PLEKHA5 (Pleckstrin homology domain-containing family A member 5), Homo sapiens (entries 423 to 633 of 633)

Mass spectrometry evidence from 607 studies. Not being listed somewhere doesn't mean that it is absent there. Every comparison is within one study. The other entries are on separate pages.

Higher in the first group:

- human SH-SY5Y neuroblastoma cells; heterozygous USP7 knockout vs wild type, undifferentiated: 2.5-fold (n=3)
- human SH-SY5Y neuroblastoma cells; differentiated vs undifferentiated, wild type: 1.8-fold (n=3)
- human SH-SY5Y neuroblastoma cells; FT671 vs DMSO, undifferentiated: 3.2-fold (n=3)
- human SKOV3-IP1 ovarian cancer cells; 500 nM decitabine vs untreated: 1.6-fold (n=3)
- human SUM159 breast cancer cells; MZ1-resistant vs parental: 3.7-fold (n=4)

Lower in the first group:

- human 22Rv1 prostate cancer cells; PeS-9 (4 µM, 48 h) vs DMSO vehicle: 2.3-fold (n=3)
- 10-week cortical organoids differentiated from human induced pluripotent stem cells vs human induced pluripotent stem cells (UCLiOO017-A-1 line); cortical organoids (IDMA medium) vs undifferentiated iPSCs: 19-fold (n=3)
- 10-week cortical organoids differentiated from human induced pluripotent stem cells vs human induced pluripotent stem cells (UCLiOO017-A-1 line); cortical organoids (BrainPhys medium) vs undifferentiated iPSCs: 18-fold (n=3)
- embryoid bodies differentiated from human HS980 embryonic stem cells vs human HS980 embryonic stem cells; embryoid body differentiation vs undifferentiated stem cells: 1.4-fold (n=3)
- esophageal biopsies from humans; Barrett's esophagus vs normal esophagus: 11-fold (n=5)
- laser-microdissected epithelial cells from human fallopian tube lesions and high-grade serous carcinoma; invasive carcinoma vs FOXJ1-negative epithelium: 1.8-fold (n=6)
- human HCT116 colorectal cancer cells; BRG1 knockout after 8 months vs early time point: 1.3-fold (n=2)
- human HCT116 cells; indisulam (24 h) vs DMSO: 1.7-fold (n=6)
- extracellular vesicles from human HEK-293T cells; TSPAN3 overexpression vs CD63 overexpression: 1.9-fold (n=3)
- human HEK293T cells; MG132 vs DMSO in complete medium: 1.6-fold (n=4)
- human HEK293T cells; MG132 vs DMSO in cysteine-free medium: 1.7-fold (n=4)
- human HEK293T cells; MARCHF6 knockout vs non-targeting control: 1.6-fold (n=3)
- human HFF-1 foreskin fibroblasts; HCMV infection (48 h) vs mock, in wild-type cells: 2-fold (n=4)
- human HFF-1 foreskin fibroblasts; HCMV infection (72 h) vs mock, in wild-type cells: 3.9-fold (n=4)
- H9 human embryonic stem cells differentiating into induced neurons by NGN2 induction; day 1 vs day 0 of neuronal differentiation: 1.3-fold (n=2)
- H9 human embryonic stem cells differentiating into induced neurons by NGN2 induction; day 2 vs day 0 of neuronal differentiation: 1.5-fold (n=2)
- H9 human embryonic stem cells differentiating into induced neurons by NGN2 induction; day 4 vs day 0 of neuronal differentiation: 1.6-fold (n=2)
- H9 human embryonic stem cells differentiating into induced neurons by NGN2 induction; day 6 vs day 0 of neuronal differentiation: 1.7-fold (n=2); this study has 3 more such comparisons
- human iPSC-derived cardiomyocytes; day 60 vs day 5 of maturation, cTnC D65A mutant: 12-fold (n=3)
- human iPSC-derived endothelial cells vs human induced pluripotent stem cells; iPSC-derived endothelial cells (day 21) vs undifferentiated iPSCs: 3.5-fold (n=3)
- human induced pluripotent stem cells differentiated into keratinocytes in culture; day 17 of differentiation vs day 0: 2-fold (n=5)
- human KOLF2.1J iPSCs differentiated into neurons in culture; day 3 of neuronal differentiation vs undifferentiated iPSCs: 2.8-fold (n=5)
- human NGN3-inducible iPSC-derived neurons (NGN3m line) differentiated in culture; day 3 vs day 0 of doxycycline-induced NGN3 differentiation: 2.5-fold (n=3)
- lysosomes isolated by Lyso-IP from human K562 CRISPRi cells (total lysosomal extract); ATP6V1E1 knockdown vs non-targeting control: 1.7-fold (n=3)
- human K562 chronic myeloid leukemia cells and their imatinib-resistant derivative ImR; imatinib-resistant ImR vs parental K562, both drug-free: 1.4-fold (n=4)
- adjacent non-tumour kidney tissue from patients with chromophobe renal cell carcinoma; chromophobe renal cell carcinoma tumour vs adjacent healthy kidney tissue: quantified only in healthy kidney (n=10)
- human MCF10A cells; TGF-β1 (10 days) vs untreated: 1.3-fold (n=2)
- primary human myotubes differentiated in culture from skeletal muscle myoblasts in serum-free medium; day 10 vs day 1 of differentiation, without IGF1: 2-fold (n=4)
- primary human myotubes differentiated in culture from skeletal muscle myoblasts in serum-free medium; day 10 vs day 1 of differentiation, with IGF1: 2.1-fold (n=4)
- human NB1 neuroblastoma cells; ALKAL2 with lorlatinib vs ALKAL2 alone, 24 h: 1.4-fold (n=2)
- human PaTu-8988T pancreatic cancer cells; 5 uM brequinar (24 h) vs DMSO: 1.3-fold (n=3)
- neurons differentiated from human pluripotent stem cells; fragile X syndrome vs control: 1.6-fold (n=4)
- human ReNcell neural stem cells differentiated into neurons; day 18 vs day 0 of neuronal induction, 3D culture: 1.4-fold (n=2)
- human SEM B-cell acute lymphoblastic leukemia cells carrying an auxin-inducible degron on CTCF; CTCF degradation by IAA (24 h) vs untreated: 1.4-fold (n=3)
- human SEM B-cell acute lymphoblastic leukemia cells carrying an auxin-inducible degron on CTCF; CTCF degradation by IAA (48 h) vs untreated: 1.5-fold (n=3)
- in vitro differentiated human SGBS adipocytes; rosiglitazone vs DMSO (8 days): 1.6-fold (n=3)
- in vitro differentiated human SGBS adipocytes; 10 µM TBBPS vs DMSO (8 days): 1.6-fold (n=4)
- in vitro differentiated human SGBS adipocytes; 10 µM TCBPS vs DMSO (8 days): 1.6-fold (n=4)
- human SH-SY5Y neuroblastoma cells; differentiation for 10 days vs undifferentiated, wild type: 1.6-fold (n=3)
- intact dorsal forebrain-enriched telencephalic organoids grown from human H9 embryonic stem cells; day 60 vs day 40: 1.6-fold (n=3)
- human U-2 OS osteosarcoma cells; 32 °C vs 37 °C in non-silencing control cells: 1.6-fold (n=4)
- human WERI-RB1 retinoblastoma cells; etoposide-resistant WERI-ETOR vs parental WERI-RB1: 2.1-fold (n=5)
- human WI-38 fibroblast cells; aging vs control: 1.3-fold

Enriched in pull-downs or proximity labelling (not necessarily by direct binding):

- streptavidin pull-downs from human 16HBE bronchial epithelial cells; CAR-BirA BioID vs control construct: quantified only in CAR-BirA (n=4)
- streptavidin pull-downs of biotinylated proteins from fixed human cultured cells; 45S rRNA FISH+ labeling vs control: 2.3-fold (n=3)
- BirA*-FLAG bait BioID streptavidin pull-downs from human Flp-In T-REx 293 cells; Kir2.1 wild-type BioID vs transmembrane control BioID: 7.3-fold (n=3)
- BioID streptavidin pull-downs from human HEK293 cells; AXL-BirA-HA pull-down vs BirA-HA alone, both not stimulated: quantified only in AXL bait (n=3)
- anti-Strep pull-downs from human HEK293 Flp-In T-REx cells inducibly expressing SH-tagged bait; SH-SZT2 pull-down (starved) vs SH-GFP pull-down: 10-fold (n=6)
- streptavidin pull-downs from human Flp-In T-REx HEK293 cells expressing BirA* fusion proteins, treated with tetracycline and biotin; EPHB6-BirA*-FLAG pull-down vs YFP-BirA*-FLAG control: 8.2-fold (n=3)
- streptavidin pull-downs of biotinylated proteins from human HEK293 cells; APEX2-CFTR WT pull-down vs non-transfected cells: quantified only in APEX2-CFTR WT (n=3)
- streptavidin pull-downs of biotinylated proteins from human HEK293 cells; TurboID-CFTR WT pull-down vs non-transfected cells: quantified only in TurboID-CFTR WT (n=4)
- streptavidin pull-downs of biotinylated proteins from human Flp-In T-REx HEK293 cells; TurboID-SCAPER pull-down vs untagged cells, both with combretastatin A4: 2.6-fold (n=2)
- streptavidin pull-downs of miniTurbo proximity labelling in human Flp-In T-REx 293 cells; LYN-miniTurbo pull-down vs GFP-miniTurbo, both DMSO: 4.1-fold (n=3)
- pull-downs with recombinant AMP-Rlig1 from lysates of human HEK293 Rlig1-knockout cells vs pull-downs with beads alone from lysates of human HEK293 Rlig1-knockout cells; AMP-Rlig1 pull-down vs bead control, menadione-treated cells: 3.5-fold (n=3)
- pull-downs from the nuclear fraction of DSP-crosslinked human HEK293-F cells; anti-CCT3 IP vs mock IgG IP, nuclear fraction: quantified only in nucleus CCT3 (n=4)
- Strep affinity pull-downs from human HEK293T cells; TwinStrep-AMPK alpha1 pull-down vs vector control pull-down: quantified only in AMPK alpha1 bait (n=3)
- anti-GFP pull-downs from human HEK293T cells transiently expressing GFP-fusion proteins; GFP-TRIB3 pull-down vs GFP alone: 10-fold (n=3)
- anti-GFP pull-downs from human HEK293T cells transiently expressing GFP-fusion proteins; GFP-TRIB3 N-terminal deletion pull-down vs GFP alone: 6.4-fold (n=3)
- anti-GFP pull-downs from human HEK293T cells transiently expressing GFP-fusion proteins; GFP-TRIB3 C-terminal deletion pull-down vs GFP alone: 11-fold (n=3)
- streptavidin pull-downs from human HEK293T cells; miniTurbo-CSNK1G1 (30 min biotin) vs miniTurbo-V5 alone (60 min biotin): quantified only in CK1γ1 bait (n=3)
- streptavidin pull-downs from human HEK293T cells; miniTurbo-CSNK1G2 (30 min biotin) vs miniTurbo-V5 alone (60 min biotin): quantified only in CK1γ2 bait (n=3)
- streptavidin pull-downs from human HEK293T cells; miniTurbo-CSNK1G3 (30 min biotin) vs miniTurbo-V5 alone (60 min biotin): quantified only in CK1γ3 bait (n=3)
- BioID streptavidin pull-downs from human HEK293T cells; TRMT112-BirA* pull-down vs BirA* alone: 5.4-fold (n=5)
- BioID streptavidin pull-downs from human HEK293T cells; TRMT112-BirA* pull-down vs eGFP-BirA*: 4.1-fold (n=5)
- streptavidin pull-downs from human HEK293 T-REx cells expressing BirA*-FLAG fusions, induced with tetracycline and treated with biotin; EPHA2-BirA*-FLAG BioID vs YFP-BirA*-FLAG control: 7.5-fold (n=3)
- streptavidin pull-downs of biotinylated proteins from human HEK293 T-REx cells expressing miniTurboID-V5; PRICKLE2 miniTurboID vs miniTurboID alone: 3.6-fold (n=5)
- streptavidin pull-downs of biotinylated proteins from human HEK293 T-REx cells expressing miniTurboID-V5; PRICKLE3 miniTurboID vs miniTurboID alone: 4.6-fold (n=5)
- streptavidin pull-downs from human Hep3B hepatocellular carcinoma cells expressing doxycycline-induced BirA-tagged proteins; BirA-alpha-catenin pull-down vs BirA empty vector: quantified only in BirA-CTNNA1 (n=4)
- streptavidin pull-downs from human HLF hepatocellular carcinoma cells expressing doxycycline-induced BirA-tagged proteins; BirA-alpha-catenin pull-down vs BirA empty vector: 94-fold (n=3)
- GFP-Trap pull-downs from human hTERT-RPE1 cells stably expressing GFP-WDFY2 vs GFP-Trap pull-downs from human hTERT-RPE1 cells stably expressing GFP; GFP-WDFY2 pull-down vs GFP alone: quantified only in GFP-WDFY2 (n=3)
- affinity purifications from immortalized normal human astrocytes; PPP1CB-ALK pull-down vs empty vector pull-down: 3-fold (n=3)
- streptavidin pull-downs of biotinylated proteins from human Jurkat T cells; Kv1.3-TurboID fusion pull-down vs non-TurboID control pull-down: quantified only in Kv1.3-TurboID (n=3)
- streptavidin pull-downs with biotinylated monobodies from human K562 cell lysate; AS25 monobody pull-down vs HA4 Y87A control monobody pull-down: 3.7-fold (n=3)
- FLAG-GFP tandem affinity purifications from human MCF10A cells; FLAG-GFP PPP2R1A pull-down vs FLAG-GFP alone: quantified only in MCF10A PPP2R1A (n=3)
- anti-GFP pull-downs from human MDA-MB-231 breast cancer cells stably expressing GFP or GFP-PRICKLE1; GFP-PRICKLE1 pull-down vs GFP alone: quantified only in GFP-PRICKLE1 (n=2)
- FLAG-GFP tandem affinity purifications from human MDA-MB-231 cells; FLAG-GFP PPP2R1A pull-down vs FLAG-GFP alone: quantified only in MDA PPP2R1A (n=3)
- streptavidin pull-downs from a human pancreatic cell line (KP4, Suit-2 or h6c7) expressing BirA* constructs; BirA*-KRasG12V pull-down vs BirA* alone, cells on plastic dishes: quantified only in KRas plastic (n=3)
- streptavidin pull-downs of biotinylated proteins from human RKO cells expressing TurboID-TRIM52 vs streptavidin pull-downs of biotinylated proteins from human RKO cells expressing TurboID-EGFP; TurboID-TRIM52 pull-down vs TurboID-EGFP pull-down, both untreated: quantified only in TRIM52 untreated (n=3)
- streptavidin pull-downs of biotinylated proteins from human RPE1 cells stably expressing mCherry-p62; miniTurbo-mCherry-p62 proximity labelling vs mCherry-p62 without miniTurbo: 2.6-fold (n=4)

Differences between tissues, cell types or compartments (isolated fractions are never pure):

- Homo sapiens; embryonal carcinoma cells vs foreskin fibroblasts: quantified only in EC cells (n=3)
- Homo sapiens A549 cells; late vs early endosomes, infected without amphotericin B: 2.6-fold lower (n=3)
- Homo sapiens CD4+ T cells; nucleus vs cytosol, resting cells: 1.5-fold lower (n=3)
- Homo sapiens CD4+ T cells; membrane/organelle fraction vs cytosol, resting cells: 1.6-fold lower (n=3)
- Homo sapiens; embryonic stem cells vs foreskin fibroblasts: quantified only in hESCs (n=3)
- Homo sapiens; fibroblasts vs iPSCs: 1.5-fold lower (n=3)
- Homo sapiens; foreskin fibroblasts vs H9 embryonic stem cells: 1.5-fold lower (n=3)
- Homo sapiens; foreskin fibroblasts vs HS980 embryonic stem cells: 1.6-fold lower (n=3)
- Homo sapiens; HT-29 cells vs iPSCs: 1.4-fold lower (n=3)
- Homo sapiens; HUVECs vs iPSCs: quantified only in iPSC (n=3)
- Homo sapiens; hiPS cells vs HEK293 cells, both carrying inducible KRAB-dCas9: 4.5-fold higher (n=3)
- Homo sapiens iPSC-derived cortical neurons; neurites vs somata, wild-type ZNF804A: 2.3-fold higher (n=5)
- human neural stem cells; nucleus vs cytosol: 1.6-fold higher (n=4)
- Homo sapiens; RKO cells vs iPSCs: 2.5-fold lower (n=3)

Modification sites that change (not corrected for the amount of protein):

- S1092 phosphorylation (Q9HAU0): human HaCaT cells; 10% serum (10 min) vs untreated: 38-fold lower (n=4)
- S120 phosphorylation (Q9HAU0): human DLD-1 cells; 10% serum (10 min) vs untreated: 1.5-fold higher (n=4)
- S120 phosphorylation (Q9HAU0): human HepG2 cells; 10% serum (10 min) vs untreated: 15-fold higher (n=4)
- S120 phosphorylation (Q9HAU0): human ML-1 cells; 10% serum (10 min) vs untreated: 1.6-fold higher (n=4)
- S140 phosphorylation (Q9HAU0): human hepatocellular carcinoma cells, phosphopeptide-enriched; glucagon vs vehicle: 2.4-fold lower (n=4)
- S140 phosphorylation (Q9HAU0): human ML-1 cells; 10% serum (10 min) vs untreated: 1.5-fold lower (n=4)
- S140 phosphorylation (Q9HAU0): human PANC-1 pancreatic carcinoma cells; vvDD-IL2 vaccinia virus infection vs mock: 1.3-fold higher (n=4)
- S382 phosphorylation (Q9HAU0): human 5637 bladder cancer cells; hypoxia and glucose deprivation vs normoxia and glucose-replete: 1.9-fold higher (n=3)
- S382 phosphorylation (Q9HAU0): human cardiac myocytes (HCM) in culture; 10% serum (10 min) vs untreated: 3.6-fold lower (n=4)
- S382 phosphorylation (Q9HAU0): human D425 medulloblastoma cells; Prostetin (250 nM, 1 h) vs DMSO, both stimulated with bFGF: 1.8-fold lower (n=3)
- S382 phosphorylation (Q9HAU0): human HaCaT cells; 10% serum (10 min) vs untreated: 1.6-fold lower (n=4)
- S382 phosphorylation (Q9HAU0): human HCT116 cells; Salmonella infection (30 min) vs uninfected: 1.7-fold lower (n=3)
- S382 phosphorylation (Q9HAU0): human ML-1 cells; 10% serum (10 min) vs untreated: 2-fold lower (n=4)
- S382 phosphorylation (Q9HAU0): human retinal pigment epithelial cells; USP7 inhibitor (2 h) vs untreated: 1.3-fold higher (n=3)
- S382 phosphorylation (Q9HAU0): human retinal pigment epithelial cells; USP7 inhibitor (4 h) vs untreated: 2.4-fold higher (n=2)
- S382 phosphorylation (Q9HAU0): human retinal pigment epithelial cells; okadaic acid vs untreated: 4.4-fold higher (n=3)
- S382 phosphorylation (Q9HAU0): human pluripotent stem cells differentiating into cerebral organoids; 4 days vs 0 min of differentiation: 1.6-fold lower (n=4)
- S382 phosphorylation (Q9HAU0): human WTC11 induced pluripotent stem cells in pluripotency medium; hypertonic shock for 5 min vs untreated control: 7.4-fold lower (n=4)
- S410 phosphorylation (Q9HAU0): human cardiac myocytes (HCM) in culture; 10% serum (10 min) vs untreated: 1.6-fold lower (n=4)
- S410 phosphorylation (Q9HAU0): human D425 medulloblastoma cells; Prostetin (250 nM, 1 h) vs DMSO, both stimulated with bFGF: 1.3-fold lower (n=3)
- S410 phosphorylation (Q9HAU0): human PANC-1 pancreatic carcinoma cells; vvDD-IL2 vaccinia virus infection vs mock: 1.8-fold lower (n=4)
- S410 phosphorylation (Q9HAU0): human retinal pigment epithelial cells; USP7 inhibitor (4 h) vs untreated: 1.4-fold higher (n=2)
- S410 phosphorylation (Q9HAU0): human retinal pigment epithelial cells; okadaic acid vs untreated: 2.2-fold higher (n=3)
- S410 phosphorylation (Q9HAU0): human RPE1 epithelial cells; DYRK1B-SFB overexpression (doxycycline, 36 h) vs DYRK1B control line: 1.5-fold higher (n=2)
- S471 phosphorylation (Q9HAU0): human 5637 bladder cancer cells; hypoxia and glucose deprivation vs normoxia and glucose-replete: 2-fold higher (n=3)
- S471 phosphorylation (Q9HAU0): human HepG2 cells; 10% serum (10 min) vs untreated: 1.5-fold higher (n=4)
- S471 phosphorylation (Q9HAU0): human skin-derived mast cells cultured from skin; SCF (8 min) vs untreated: 2.3-fold higher (n=3)
- S471 phosphorylation (Q9HAU0): human skin-derived mast cells cultured from skin; SCF (30 min) vs untreated: 2.8-fold higher (n=3)
- S471 phosphorylation (Q9HAU0): human skin-derived mast cells cultured from foreskin tissue; SCF (8 min) vs untreated: 2.3-fold higher (n=3)
- S471 phosphorylation (Q9HAU0): human skin-derived mast cells cultured from foreskin tissue; SCF (30 min) vs untreated: 2.8-fold higher (n=3)
- S474 phosphorylation (Q9HAU0): human ML-1 cells; 10% serum (10 min) vs untreated: 2.1-fold higher (n=4)
- S494 phosphorylation (Q9HAU0): human DLD-1 cells; 10% serum (10 min) vs untreated: 16-fold higher (n=4)
- S494 phosphorylation (Q9HAU0): human retinal pigment epithelial cells; okadaic acid vs untreated: 1.6-fold higher (n=3)
- S544 phosphorylation (Q9HAU0): human ML-1 cells; 10% serum (10 min) vs untreated: 2.4-fold higher (n=4)
- S55 phosphorylation (Q9HAU0): human retinal pigment epithelial cells; USP7 inhibitor (2 h) vs untreated: 2.6-fold higher (n=3)
- S55 phosphorylation (Q9HAU0): human retinal pigment epithelial cells; USP7 inhibitor (4 h) vs untreated: 3.9-fold higher (n=2)
- S55 phosphorylation (Q9HAU0): human pluripotent stem cells differentiating into cerebral organoids; 8 days vs 0 min of differentiation: 1.5-fold higher (n=4)
- S568 phosphorylation (Q9HAU0): human 59M ovarian cancer cells; CT45 siRNA vs control siRNA, untreated: 1.6-fold lower (n=4)
- S568 phosphorylation (Q9HAU0): human cardiac myocytes (HCM) in culture; 10% serum (10 min) vs untreated: 15-fold lower (n=4)
- S568 phosphorylation (Q9HAU0): human ML-1 cells; 10% serum (10 min) vs untreated: 1.6-fold lower (n=4)
- S568 phosphorylation (Q9HAU0): human retinal pigment epithelial cells; USP7 inhibitor (2 h) vs untreated: 2.4-fold higher (n=3)
- S568 phosphorylation (Q9HAU0): human retinal pigment epithelial cells; USP7 inhibitor (4 h) vs untreated: 3.9-fold higher (n=2)
- S568 phosphorylation (Q9HAU0): human retinal pigment epithelial cells; okadaic acid vs untreated: 3.3-fold higher (n=3)
- S568 phosphorylation (Q9HAU0): human RPE1 epithelial cells; DYRK1B-SFB overexpression (doxycycline, 36 h) vs DYRK1B control line: 1.6-fold higher (n=2)
- S568 phosphorylation (Q9HAU0): human pluripotent stem cells differentiating into cerebral organoids; 4 days vs 0 min of differentiation: 1.6-fold lower (n=4)
- S568 phosphorylation (Q9HAU0): human SW-480 colorectal adenocarcinoma cells; LB-100 (4 µM, 12 h) vs untreated: 2-fold higher (n=4)
- S596 phosphorylation (Q9HAU0): human HaCaT cells; 10% serum (10 min) vs untreated: 3.5-fold lower (n=4)
- S596 phosphorylation (Q9HAU0): human retinal pigment epithelial cells; USP7 inhibitor (2 h) vs untreated: 1.6-fold lower (n=3)
- S596 phosphorylation (Q9HAU0): human pluripotent stem cells differentiating into cerebral organoids; 8 days vs 0 min of differentiation: 1.9-fold higher (n=4)
- S607 phosphorylation (Q9HAU0): human A549 cells; HBSS starvation (1 h) vs fed DMEM: 1.7-fold lower (n=6)
- S607 phosphorylation (Q9HAU0): human OVCAR5 ovarian cancer cells; cisplatin for 24 h vs untreated, V5 control cells: 1.9-fold lower (n=4)
- S607 phosphorylation (Q9HAU0): human OVCAR5 ovarian cancer cells; cisplatin for 24 h vs untreated, V5-CT45 cells: 1.9-fold lower (n=4)
- S607 phosphorylation (Q9HAU0): human pluripotent stem cells differentiating into cerebral organoids; 4 days vs 0 min of differentiation: 1.5-fold lower (n=4)
- S607 phosphorylation (Q9HAU0): human pluripotent stem cells differentiating into cerebral organoids; 8 days vs 0 min of differentiation: 1.4-fold lower (n=4)
- S607 and/or S610 phosphorylation (Q9HAU0): human retinal pigment epithelial cells; okadaic acid vs untreated: 1.4-fold higher (n=3)
- S809 phosphorylation (Q9HAU0): human pluripotent stem cells differentiating into cerebral organoids; 4 days vs 0 min of differentiation: 1.4-fold lower (n=4)
- S855 phosphorylation (Q9HAU0): human 59M ovarian cancer cells; CT45 siRNA vs control siRNA, untreated: 2-fold lower (n=4)
- S855 phosphorylation (Q9HAU0): left ventricle myocardium of adult humans; advanced heart failure vs non-failing control: 2-fold lower (n=8)
- S855 phosphorylation (Q9HAU0): differentiated human SGBS adipocytes at day 12; 2 µM rosiglitazone vs solvent control: quantified only in rosiglitazone (n=4)
- S885 phosphorylation (Q9HAU0): human 5637 bladder cancer cells; hypoxia and glucose deprivation vs normoxia and glucose-replete: 3.6-fold higher (n=3)
- S885 phosphorylation (Q9HAU0): human HaCaT cells; 10% serum (10 min) vs untreated: 1.8-fold lower (n=4)
- S930 phosphorylation (Q9HAU0): human retinal pigment epithelial cells; USP7 inhibitor (2 h) vs untreated: 1.5-fold higher (n=3)
- S930 phosphorylation (Q9HAU0): human retinal pigment epithelial cells; USP7 inhibitor (4 h) vs untreated: 2.2-fold higher (n=2)
- S930 phosphorylation (Q9HAU0): human retinal pigment epithelial cells; okadaic acid vs untreated: 2-fold higher (n=3)
- S933 phosphorylation (Q9HAU0): human cardiac myocytes (HCM) in culture; 10% serum (10 min) vs untreated: 1.6-fold lower (n=4)
- S933 phosphorylation (Q9HAU0): human HaCaT cells; 10% serum (10 min) vs untreated: 5.4-fold lower (n=4)
- S933 phosphorylation (Q9HAU0): human retinal pigment epithelial cells; USP7 inhibitor (2 h) vs untreated: 1.3-fold higher (n=3)
- S933 phosphorylation (Q9HAU0): human retinal pigment epithelial cells; USP7 inhibitor (4 h) vs untreated: 1.5-fold higher (n=2)
- S933 phosphorylation (Q9HAU0): human retinal pigment epithelial cells; okadaic acid vs untreated: 1.4-fold higher (n=3)
- S933 phosphorylation (Q9HAU0): human RPE1 epithelial cells; DYRK1B-SFB overexpression (doxycycline, 36 h) vs DYRK1B control line: 2.6-fold higher (n=2)
- S933 and/or S937 phosphorylation (Q9HAU0): human OVCAR5 ovarian cancer cells; cisplatin for 24 h vs untreated, V5-CT45 cells: quantified only in CT45 cisplatin 24h (n=4)
- S937 phosphorylation (Q9HAU0): human 5637 bladder cancer cells; hypoxia and glucose deprivation vs normoxia and glucose-replete: 1.8-fold higher (n=3)
- S937 phosphorylation (Q9HAU0): human ACHN kidney cancer cells with RICTOR shRNA vs human ACHN kidney cancer cells with scrambled shRNA; RICTOR shRNA vs scrambled shRNA, both after ionizing irradiation: 3.9-fold higher (n=4)
- S937 phosphorylation (Q9HAU0): washed blood platelets from healthy adult volunteers; CRP-XL (10 µg/ml, 5 min) vs resting: 2.2-fold higher (n=5)
- S937 phosphorylation (Q9HAU0): human cardiac myocytes (HCM) in culture; 10% serum (10 min) vs untreated: 3.2-fold higher (n=4)
- S937 phosphorylation (Q9HAU0): human DLD-1 cells; 10% serum (10 min) vs untreated: 3.2-fold higher (n=4)
- S937 phosphorylation (Q9HAU0): human HaCaT cells; 10% serum (10 min) vs untreated: 3.9-fold higher (n=4)
- S937 phosphorylation (Q9HAU0): human HCT116 cells; Salmonella infection (30 min) vs uninfected: 4.8-fold higher (n=3)
- S937 phosphorylation (Q9HAU0): human HCT116 cells; Salmonella infection (2 h) vs uninfected: 3.2-fold higher (n=3)
- S937 phosphorylation (Q9HAU0): human foreskin fibroblast HFF-1 cells; monkeypox virus infection (24 h) vs mock: quantified only in MPXV 24 h (n=5)
- S937 phosphorylation (Q9HAU0): human ML-1 cells; 10% serum (10 min) vs untreated: 4.5-fold higher (n=4)
- S937 phosphorylation (Q9HAU0): human retinal pigment epithelial cells; USP7 inhibitor (2 h) vs untreated: 1.4-fold higher (n=3)
- S937 phosphorylation (Q9HAU0): human retinal pigment epithelial cells; USP7 inhibitor (4 h) vs untreated: 1.8-fold higher (n=2)
- S937 phosphorylation (Q9HAU0): human retinal pigment epithelial cells; okadaic acid vs untreated: 1.6-fold higher (n=3)
- S937 phosphorylation (Q9HAU0): human RPE1 epithelial cells; DYRK1B-SFB overexpression (doxycycline, 36 h) vs DYRK1B control line: 1.5-fold higher (n=2)
- T408 phosphorylation (Q9HAU0): human BT-474 cells; 10% serum (10 min) vs untreated: 39-fold higher (n=4)
- T438 phosphorylation (Q9HAU0): human cardiac myocytes (HCM) in culture; 10% serum (10 min) vs untreated: 1.5-fold lower (n=4)
- T438 phosphorylation (Q9HAU0): human D425 medulloblastoma cells; Prostetin (250 nM, 1 h) vs DMSO, both stimulated with bFGF: 2-fold lower (n=3)
- T438 phosphorylation (Q9HAU0): human retinal pigment epithelial cells; okadaic acid vs untreated: 1.6-fold higher (n=3)
- T438 phosphorylation (Q9HAU0): differentiated human SGBS adipocytes at day 12 vs human SGBS preadipocytes; differentiated adipocytes (solvent) vs preadipocytes: quantified only in preadipocytes (n=4)
- T438 phosphorylation (Q9HAU0): human pluripotent stem cells differentiating into cerebral organoids; 4 days vs 0 min of differentiation: 1.6-fold lower (n=4)
- T460 phosphorylation (Q9HAU0): human 5637 bladder cancer cells; hypoxia and glucose deprivation vs normoxia and glucose-replete: 2.3-fold higher (n=3)
- T460 phosphorylation (Q9HAU0): human D425 medulloblastoma cells; Prostetin (250 nM, 1 h) vs DMSO, both stimulated with bFGF: 1.5-fold lower (n=3)
- T460 phosphorylation (Q9HAU0): human ML-1 cells; 10% serum (10 min) vs untreated: 3.8-fold lower (n=4)
- T476 phosphorylation (Q9HAU0): human DLD-1 cells; 10% serum (10 min) vs untreated: 5.5-fold lower (n=4)
- T56 phosphorylation (Q9HAU0): human BT-474 cells; 10% serum (10 min) vs untreated: 79-fold higher (n=4)
- T814 phosphorylation (Q9HAU0): human pluripotent stem cells differentiating into cerebral organoids; 4 days vs 0 min of differentiation: 1.6-fold lower (n=4)
- T857 phosphorylation (Q9HAU0): human retinal pigment epithelial cells; USP7 inhibitor (4 h) vs untreated: 1.3-fold higher (n=2)
- T857 phosphorylation (Q9HAU0): human retinal pigment epithelial cells; okadaic acid vs untreated: 1.3-fold lower (n=3)
- T868 phosphorylation (Q9HAU0): human BT-474 cells; 10% serum (10 min) vs untreated: 38-fold lower (n=4)
- T868 phosphorylation (Q9HAU0): human cardiac myocytes (HCM) in culture; 10% serum (10 min) vs untreated: 6-fold lower (n=4)
- T868 phosphorylation (Q9HAU0): human D425 medulloblastoma cells; Prostetin (250 nM, 1 h) vs DMSO, both stimulated with bFGF: 2.8-fold lower (n=3)
- T868 phosphorylation (Q9HAU0): human HaCaT cells; 10% serum (10 min) vs untreated: 17-fold lower (n=4)
- T868 phosphorylation (Q9HAU0): human HCT116 cells; Salmonella infection (30 min) vs uninfected: 2.5-fold lower (n=3)
- T868 phosphorylation (Q9HAU0): human ML-1 cells; 10% serum (10 min) vs untreated: 99-fold lower (n=4)
- T868 phosphorylation (Q9HAU0): human pluripotent stem cells differentiating into cerebral organoids; 4 days vs 0 min of differentiation: 1.5-fold lower (n=4)
- Y134 phosphorylation (Q9HAU0): human SW620 colorectal carcinoma cells; regorafenib, selumetinib, vemurafenib and GDC-0994 combination vs vehicle: 2-fold lower (n=2)
- Y18 phosphotyrosine (Q9HAU0): orthotopic xenograft tumours of human HPAF-II pancreatic cancer cells in NSG mice; ETC-159 (56 h) vs vehicle: 1.7-fold lower (n=5)
- Y353 phosphorylation (Q9HAU0): human BT-474 cells; 10% serum (10 min) vs untreated: 5-fold lower (n=4)
- Y366 phosphorylation (Q9HAU0): human DLD-1 cells; 10% serum (10 min) vs untreated: 5.2-fold higher (n=4)
- Y436 phosphotyrosine (Q9HAU0): orthotopic xenograft tumours of human HPAF-II pancreatic cancer cells in NSG mice; ETC-159 (56 h) vs vehicle: 1.7-fold higher (n=5)
- Y590 phosphotyrosine (Q9HAU0): human TMD8 lymphoma cells expressing BTK; pirtobrutinib vs DMSO in wild-type BTK cells: 1.8-fold lower (n=2)
- Y807 phosphorylation (Q9HAU0): human BT-474 cells; 10% serum (10 min) vs untreated: 2.4-fold higher (n=4)